**TG 16:0_28:0**

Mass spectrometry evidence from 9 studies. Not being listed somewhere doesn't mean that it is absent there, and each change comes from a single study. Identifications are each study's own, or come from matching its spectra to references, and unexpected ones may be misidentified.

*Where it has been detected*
- blood plasma (Homo sapiens); 3 studies
- blood serum (Homo sapiens); 1 study
- umbilical cord blood plasma (Homo sapiens); 1 study
- MCF-7 cells (Homo sapiens); 1 study
- T-47D cells (Homo sapiens); 1 study
- A549 cells (Homo sapiens); 1 study
- bone marrow-derived macrophages (Mus musculus); 1 study
- liver (Mus musculus); 1 study

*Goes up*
- TLR7 ligand (48 h) vs untreated — bone marrow-derived macrophages from male C57BL/6J mice — quantified only in TLR7 (n=4)
- TLR9 ligand (48 h) vs untreated — bone marrow-derived macrophages from male C57BL/6J mice — quantified only in TLR9 (n=4)
- TLR2 ligand (48 h) vs no ligand, both preloaded with acetylated LDL — bone marrow-derived macrophages from male C57BL/6J mice — 1.8-fold (n=4)
- TLR3 ligand (48 h) vs no ligand, both preloaded with acetylated LDL — bone marrow-derived macrophages from male C57BL/6J mice — 8.1-fold (n=4); this study has 3 more such comparisons
- TLR2 ligand (24 h) vs untreated — bone marrow-derived macrophages differentiated in culture from C57BL/6J mice — 3.1-fold (n=4)
- TLR3 ligand (24 h) vs untreated — bone marrow-derived macrophages differentiated in culture from C57BL/6J mice — 2.5-fold (n=4)
- TLR4 ligand (24 h) vs untreated — bone marrow-derived macrophages differentiated in culture from C57BL/6J mice — 2.4-fold (n=4)
- TLR7 ligand (24 h) vs untreated — bone marrow-derived macrophages differentiated in culture from C57BL/6J mice — 3.5-fold (n=4); this study has 5 more such comparisons
- TLR2 ligand (48 h) vs untreated — bone marrow-derived macrophages from C57BL/6J mice — quantified only in WT TLR2 (n=4)
- TLR7 ligand (48 h) vs untreated — bone marrow-derived macrophages from C57BL/6J mice — quantified only in WT TLR7 (n=4)
- TLR9 ligand (48 h) vs untreated — bone marrow-derived macrophages from C57BL/6J mice — quantified only in WT TLR9 (n=4)
- TLR4 ligand vs untreated — bone marrow-derived macrophages from C57BL/6J mice, wild-type — quantified only in TLR4 (n=4)
- TLR4 ligand vs untreated, in IFNAR knockout cells — bone marrow-derived macrophages from C57BL/6J mice, IFNAR knockout — quantified only in TLR4 (n=4)
- giredestrant (1 nM, 7 days) vs DMSO — human MCF-7 breast cancer cells — 2.3-fold (n=4)
- giredestrant plus palbociclib (7 days) vs DMSO — human MCF-7 breast cancer cells — 3.9-fold (n=4)

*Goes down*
- giredestrant (1 nM, 7 days) vs DMSO — human T-47D breast cancer cells — 1.7-fold (n=4)
- palbociclib (200 nM, 7 days) vs DMSO — human T-47D breast cancer cells — 1.5-fold (n=4)
- giredestrant plus palbociclib (7 days) vs DMSO — human T-47D breast cancer cells — 1.7-fold (n=4)